== adenylate kinase (ZEAMMB73_Zm00001d044103) in Zea mays [A0A1D6NHS4] ==

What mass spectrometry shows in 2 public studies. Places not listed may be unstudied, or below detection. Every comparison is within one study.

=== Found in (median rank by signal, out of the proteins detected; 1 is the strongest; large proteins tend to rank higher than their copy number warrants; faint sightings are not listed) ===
* leaf (Zea mays with Bipolaris maydis)	no. 350 of 680 (1 study)
* leaf	no. 820 of 1500 (1 study)

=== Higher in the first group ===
* PEG osmotic stress vs control in sensitive line [leaves of popcorn maize seedlings of the osmotic-sensitive inbred line 1877-3]: 3.7-fold (n=3)